MCEE (Isoform of E1BSK7, Uncharacterized protein), Gallus gallus

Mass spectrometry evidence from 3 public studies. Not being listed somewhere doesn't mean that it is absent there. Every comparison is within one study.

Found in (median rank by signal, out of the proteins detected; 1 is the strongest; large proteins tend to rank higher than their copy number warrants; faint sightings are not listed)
* liver: #1300 of 5300 (1 study)
* DT40 cells: #4000 of 6100 (1 study)

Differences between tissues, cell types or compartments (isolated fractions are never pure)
* Gallus gallus embryo cells | migrasomes (trypsin) vs cell body | 1.8× higher (n=2)